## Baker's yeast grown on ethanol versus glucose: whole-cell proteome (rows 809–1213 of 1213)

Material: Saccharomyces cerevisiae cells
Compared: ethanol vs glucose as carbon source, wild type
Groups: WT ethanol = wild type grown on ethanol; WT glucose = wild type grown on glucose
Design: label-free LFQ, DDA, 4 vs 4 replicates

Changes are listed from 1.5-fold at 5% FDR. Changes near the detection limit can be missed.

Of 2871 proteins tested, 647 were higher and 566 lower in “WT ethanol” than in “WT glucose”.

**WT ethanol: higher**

| Symbol | Factor |
| --- | --- |
| RPO41 | 2x |
| FYV10 | 2x |
| MRPL33 | 2x |
| MHP1 | 2x |
| PHB1 | 2x |
| UBX3 | 2x |
| MRPL1 | 2x |
| RMD9 | 2x |
| MRPS8 | 2x |
| PUF3 | 2x |
| APE4 | 2x |
| RFS1 | 2x |
| SWH1 | 2x |
| ALT1 | 2x |
| MRPL22 | 2x |
| YCP4 | 2x |
| CTR1 | 2x |
| SDS22 | 2x |
| CUE5 | 2x |
| MRP1 | 2x |
| URA8 | 2x |
| DYN2 | 2x |
| ERP4 | 1.9x |
| MRPL24 | 1.9x |
| GUP1 | 1.9x |
| YTA12 | 1.9x |
| YKR018C | 1.9x |
| PDE1 | 1.9x |
| LSB3 | 1.9x |
| MCT1 | 1.9x |
| DLD2 | 1.9x |
| OSH7 | 1.9x |
| MRP4 | 1.9x |
| HPA3 | 1.9x |
| MRPL15 | 1.9x |
| BCY1 | 1.9x |
| CCP1 | 1.9x |
| RNR2 | 1.9x |
| RIM11 | 1.9x |
| LAP2 | 1.9x |
| MRP51 | 1.9x |
| MRPL16 | 1.9x |
| MAS1 | 1.9x |
| RFT1 | 1.9x |
| YET1 | 1.9x |
| AIM10 | 1.9x |
| COX1 | 1.9x |
| TRX3 | 1.9x |
| EMI2 | 1.9x |
| APA2 | 1.9x |
| SNC2 | 1.9x |
| CAB2 | 1.9x |
| AIM45 | 1.9x |
| PRK1 | 1.9x |
| RUP1 | 1.9x |
| SOL2 | 1.9x |
| FRA1 | 1.9x |
| HER1 | 1.9x |
| NVJ2 | 1.9x |
| PHB2 | 1.9x |
| ECM30 | 1.9x |
| HBN1 | 1.9x |
| BNA5 | 1.8x |
| SUC2 | 1.8x |
| YFR006W | 1.8x |
| HFA1 | 1.8x |
| MDM38 | 1.8x |
| ATG21 | 1.8x |
| ALD6 | 1.8x |
| GGC1 | 1.8x |
| PGC1 | 1.8x |
| MRPS5 | 1.8x |
| TIM21 | 1.8x |
| MSY1 | 1.8x |
| CIR1 | 1.8x |
| SOL1 | 1.8x |
| IRC24 | 1.8x |
| YIP5 | 1.8x |
| FET5 | 1.8x |
| PST1 | 1.8x |
| ERG28 | 1.8x |
| LSP1 | 1.8x |
| SSQ1 | 1.8x |
| ATP11 | 1.8x |
| YOR111W | 1.8x |
| RDL1 | 1.8x |
| SCM4 | 1.8x |
| YDL157C | 1.8x |
| DID4 | 1.8x |
| CPS1 | 1.8x |
| TIM8 | 1.8x |
| HNT2 | 1.8x |
| YHR097C | 1.8x |
| MPD1 | 1.8x |
| EMP46 | 1.8x |
| RRD2 | 1.8x |
| YHM2 | 1.8x |
| YIM1 | 1.8x |
| CNA1 | 1.8x |
| PNP1 | 1.7x |
| ECM21 | 1.7x |
| DAP2 | 1.7x |
| HEM15 | 1.7x |
| BEM1 | 1.7x |
| LEU4 | 1.7x |
| CRH1 | 1.7x |
| HSP60 | 1.7x |
| UBX2 | 1.7x |
| PHO85 | 1.7x |
| CIR2 | 1.7x |
| DSD1 | 1.7x |
| ALY2 | 1.7x |
| NGR1 | 1.7x |
| KSH1 | 1.7x |
| MRPL6 | 1.7x |
| TDA3 | 1.7x |
| BMH2 | 1.7x |
| NTA1 | 1.7x |
| RPN14 | 1.7x |
| GRX2 | 1.7x |
| DPP1 | 1.7x |
| PTC7 | 1.7x |
| NHP6B | 1.7x |
| APE2 | 1.7x |
| HEM12 | 1.7x |
| CDC25 | 1.7x |
| MGR2 | 1.7x |
| FAA1 | 1.7x |
| SHE10 | 1.7x |
| AIP1 | 1.7x |
| YHR033W | 1.7x |
| YME1 | 1.7x |
| FMC1 | 1.7x |
| GLC8 | 1.7x |
| GYP1 | 1.7x |
| ADE2 | 1.7x |
| MAS2 | 1.7x |
| RSM28 | 1.7x |
| SPC2 | 1.7x |
| MPD2 | 1.7x |
| LAT1 | 1.7x |
| COQ5 | 1.7x |
| PDB1 | 1.6x |
| SCS3 | 1.6x |
| YIL108W | 1.6x |
| DGA1 | 1.6x |
| ADE17 | 1.6x |
| GPB1 | 1.6x |
| IVY1 | 1.6x |
| IST1 | 1.6x |
| PDA1 | 1.6x |
| GWT1 | 1.6x |
| MRPL19 | 1.6x |
| PTK2 | 1.6x |
| CMK2 | 1.6x |
| ACC1 | 1.6x |
| SEC17 | 1.6x |
| STE13 | 1.6x |
| MRPL13 | 1.6x |
| ISN1 | 1.6x |
| CYM1 | 1.6x |
| PHO86 | 1.6x |
| MGM101 | 1.6x |
| VID28 | 1.6x |
| HSP10 | 1.6x |
| DUG1 | 1.6x |
| YNR040W | 1.6x |
| YKL100C | 1.6x |
| STR2 | 1.6x |
| KAP120 | 1.6x |
| ENT5 | 1.6x |
| PBY1 | 1.6x |
| GRX4 | 1.6x |
| RCN2 | 1.6x |
| TWF1 | 1.6x |
| ECM15 | 1.6x |
| ARH1 | 1.6x |
| SSD1 | 1.6x |
| PDX1 | 1.6x |
| YGR130C | 1.6x |
| GEM1 | 1.6x |
| CLP1 | 1.6x |
| PAH1 | 1.6x |
| YGR266W | 1.6x |
| DAK1 | 1.6x |
| GPD1 | 1.6x |
| YBR085C-A | 1.6x |
| GAB1 | 1.6x |
| YSC83 | 1.6x |
| SNF1 | 1.6x |
| SYP1 | 1.6x |
| VAC14 | 1.6x |
| VMA3 | 1.6x |
| SMC3 | 1.6x |
| MTD1 | 1.5x |
| MRPL17 | 1.5x |
| SRY1 | 1.5x |
| YER010C | 1.5x |
| PAM16 | 1.5x |
| SMY1 | 1.5x |
| PHS1 | 1.5x |
| DPM1 | 1.5x |
| MRPL11 | 1.5x |
| YRB30 | 1.5x |
| FMP41 | 1.5x |
| DRS1 | 1.5x |
| GLR1 | 1.5x |
| GVP36 | 1.5x |
| RTC3 | 1.5x |
| OCH1 | 1.5x |
| SAM50 | 1.5x |
| OXP1 | 1.5x |
| RNR4 | 1.5x |
| MGR1 | 1.5x |
| PBA1 | 1.5x |
| HEM3 | 1.5x |
| PDX3 | 1.5x |
| APE3 | 1.5x |
| TIM54 | 1.5x |
| INP54 | 1.5x |
| SRC1 | 1.5x |
| PRD1 | 1.5x |
| NAS2 | 1.5x |
| SNF7 | 1.5x |

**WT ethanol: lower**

| Gene | Factor |
| --- | --- |
| RPS17B/RPS17A | 1.7x |
| RPL25 | 1.7x |
| FUR1 | 1.7x |
| RPS27B/RPS27A | 1.7x |
| ZUO1 | 1.7x |
| NOP9 | 1.7x |
| RPL17B | 1.7x |
| FBA1 | 1.7x |
| RSC9 | 1.7x |
| NIP7 | 1.7x |
| RPS13 | 1.7x |
| UTP7 | 1.7x |
| SOD1 | 1.7x |
| CKS1 | 1.7x |
| FRK1 | 1.7x |
| GCD11 | 1.7x |
| KEX1 | 1.7x |
| CDC60 | 1.7x |
| OST5 | 1.7x |
| GPD2 | 1.7x |
| RPL32 | 1.7x |
| HXK2 | 1.7x |
| DBP7 | 1.7x |
| PDR17 | 1.7x |
| PRO3 | 1.7x |
| RLP7 | 1.7x |
| RPL11B/RPL11A | 1.7x |
| MEU1 | 1.7x |
| RPL8A | 1.7x |
| RPS24B/RPS24A | 1.7x |
| YDJ1 | 1.7x |
| ARO2 | 1.7x |
| RPE1 | 1.7x |
| TIF35 | 1.7x |
| YKT6 | 1.7x |
| YCR016W | 1.7x |
| TIF34 | 1.7x |
| LSG1 | 1.7x |
| RRP17 | 1.7x |
| TRM8 | 1.7x |
| FUN12 | 1.7x |
| MDN1 | 1.7x |
| CAF20 | 1.7x |
| BUD23 | 1.7x |
| IMP4 | 1.7x |
| RPS22B/RPS22A | 1.7x |
| RPL30 | 1.7x |
| TRM10 | 1.7x |
| UTP13 | 1.7x |
| YRB1 | 1.7x |
| TAE1 | 1.7x |
| RPL20B/RPL20A | 1.7x |
| TIF1 | 1.7x |
| RPL10 | 1.7x |
| HNM1 | 1.7x |
| YVH1 | 1.7x |
| RPL1B/RPL1A | 1.6x |
| GCS1 | 1.6x |
| CCT5 | 1.6x |
| MRI1 | 1.6x |
| ILS1 | 1.6x |
| ZPR1 | 1.6x |
| SVL3 | 1.6x |
| RPL6A | 1.6x |
| BFR1 | 1.6x |
| RPL19B/RPL19A | 1.6x |
| CYS4 | 1.6x |
| PIN4 | 1.6x |
| TIF11 | 1.6x |
| NUP1 | 1.6x |
| RPL28 | 1.6x |
| ARX1 | 1.6x |
| PWP1 | 1.6x |
| AFG2 | 1.6x |
| RSC30 | 1.6x |
| PGM1 | 1.6x |
| PAN5 | 1.6x |
| RPL36B | 1.6x |
| LEU2 | 1.6x |
| UTP15 | 1.6x |
| GET2 | 1.6x |
| HNT1 | 1.6x |
| HPM1 | 1.6x |
| UTP21 | 1.6x |
| DUS3 | 1.6x |
| SSO1 | 1.6x |
| AIM29 | 1.6x |
| RPS25A/RPS25B | 1.6x |
| BRE5 | 1.6x |
| ADH1 | 1.6x |
| TIF5 | 1.6x |
| SAH1 | 1.6x |
| CTS1 | 1.6x |
| RPS5 | 1.6x |
| YPQ1 | 1.6x |
| PAA1 | 1.6x |
| LEU1 | 1.6x |
| TSR1 | 1.6x |
| ARO7 | 1.6x |
| LHP1 | 1.6x |
| TSR4 | 1.6x |
| RIO2 | 1.6x |
| VPS33 | 1.6x |
| SWA2 | 1.6x |
| STH1 | 1.6x |
| YMR130W | 1.6x |
| NUP53 | 1.6x |
| RPL35B/RPL35A | 1.6x |
| PRP43 | 1.6x |
| RPS30B/RPS30A | 1.6x |
| RPL26B | 1.6x |
| SPT16 | 1.6x |
| LYS2 | 1.6x |
| YIR035C | 1.6x |
| SVF1 | 1.6x |
| MAD2 | 1.6x |
| GLT1 | 1.6x |
| NSP1 | 1.6x |
| RPS31 | 1.6x |
| GRX3 | 1.6x |
| FAP7 | 1.6x |
| SPA2 | 1.6x |
| PMI40 | 1.6x |
| RPL33A | 1.6x |
| KAP123 | 1.6x |
| URH1 | 1.6x |
| RPS7B | 1.6x |
| YUH1 | 1.6x |
| EFT1 | 1.6x |
| ADE8 | 1.6x |
| TRP4 | 1.6x |
| KRR1 | 1.6x |
| CCT2 | 1.6x |
| PFY1 | 1.6x |
| RPL33B | 1.5x |
| LDB7 | 1.5x |
| RPS29B | 1.5x |
| RPP2B | 1.5x |
| KRE6 | 1.5x |
| RPB8 | 1.5x |
| RRP1 | 1.5x |
| DBP10 | 1.5x |
| SNU13 | 1.5x |
| DOG2/DOG1 | 1.5x |
| CNS1 | 1.5x |
| BAT1 | 1.5x |
| ALA1 | 1.5x |
| RAD27 | 1.5x |
| FAL1 | 1.5x |
| NCS6 | 1.5x |
| NUP2 | 1.5x |
| RPL15A | 1.5x |
| RSC3 | 1.5x |
| ASN2 | 1.5x |
| CCT8 | 1.5x |
| RSC4 | 1.5x |
| POB3 | 1.5x |
| RPC40 | 1.5x |
| PUF6 | 1.5x |
| RLI1 | 1.5x |
| HTS1 | 1.5x |
| SBA1 | 1.5x |
| UTP9 | 1.5x |
| ADE6 | 1.5x |
| PUB1 | 1.5x |
| STE4 | 1.5x |
| ARC1 | 1.5x |
| GLN4 | 1.5x |
| NOC3 | 1.5x |
| IMP3 | 1.5x |
| MAK3 | 1.5x |
| SSE1 | 1.5x |
| UTP22 | 1.5x |
| CCT7 | 1.5x |
| SPE4 | 1.5x |
| URA5 | 1.5x |
| ERG27 | 1.5x |
| NGL2 | 1.5x |
| RPL38 | 1.5x |
| BCP1 | 1.5x |
| NPL3 | 1.5x |